# mct-6 MonoCarboxylate Transporter family, Caenorhabditis elegans

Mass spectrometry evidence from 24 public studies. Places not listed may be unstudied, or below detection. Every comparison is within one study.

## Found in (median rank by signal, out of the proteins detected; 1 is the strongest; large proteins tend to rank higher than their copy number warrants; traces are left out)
whole animal	rank 520 of 5000 (3 studies, 120 to 1100)
young adult	rank 600 of 4900 (3 studies, 460 to 3200)
whole body	rank 980 of 5100 (4 studies, 730 to 1400)
intestine	rank 930 of 2100 (1 study)
whole organism	rank 1400 of 4500 (5 studies, 770 to 2500)
larva	rank 1400 of 3300 (1 study)
adult worm	rank 1200 of 2100 (1 study)
gonad	rank 1600 of 2500 (1 study)

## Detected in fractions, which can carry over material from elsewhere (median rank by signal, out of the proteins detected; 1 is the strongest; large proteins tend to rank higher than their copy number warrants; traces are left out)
whole animal, insoluble fraction	rank 920 of 3900 (1 study)

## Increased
whole daf-2(e1370) mutant Caenorhabditis elegans larvae | L3 larvae (exiting dauer) vs dauer larvae | quantified only in L3 larva (n=3)

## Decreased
single whole adult Caenorhabditis elegans worms | adult day 10 vs adult day 1 | 1.7× (n=10)
whole L1 larvae of Caenorhabditis elegans lin-52(n771) mutants | UV-B (60 mJ/cm2, 6 h) vs mock treatment | 1.8× (n=5)
insoluble fraction of lysate from non-synchronized hsp-17 deletion Caenorhabditis elegans heated at 37 °C | added Sip1 vs no added chaperone | 2× (n=4)
whole adult C. elegans worms | day 5 vs day 1 of adulthood, wild type | 1.9× (n=4)
whole adult C. elegans worms | day 15 vs day 1 of adulthood, wild type | 3.1× (n=4)
whole adult Caenorhabditis elegans worms fed E. coli HT115 | adult day 12 vs adult day 2, both control RNAi | 2.2× (n=5)

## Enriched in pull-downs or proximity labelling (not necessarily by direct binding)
TurboID proximity-labelling pull-downs from adult Caenorhabditis elegans | TurboID::NPP-14 pull-down vs TurboID::PIE-1 3'UTR control | 4.2× (n=3)
streptavidin pull-downs from whole-worm lysates of Caenorhabditis elegans | SUTU-7::TurboID pull-down vs rab-3 promoter TurboID control pull-down | 6.7× (n=3)
streptavidin pull-downs of biotinylated proteins from whole L4/young adult Caenorhabditis elegans MP3 strain | SUTU-7::TurboID pull-down in maco-1 mutant vs SEC-61.B TurboID control | 2.2× (n=3)

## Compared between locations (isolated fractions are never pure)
Caenorhabditis elegans | gonad vs intestine, single-worm tissue | 3.7× lower (n=6)
Caenorhabditis elegans | gonad vs intestine, tissue pooled from five worms | 5.5× lower (n=4)
Caenorhabditis elegans | gonad vs intestine | 11× lower (n=3)

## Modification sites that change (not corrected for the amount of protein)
K359 ubiquitination (diGly remnant on lysine) (O17328): whole day-5 adult Caenorhabditis elegans worms | rpn-6 RNAi vs empty-vector RNAi | 2.1× lower (n=3)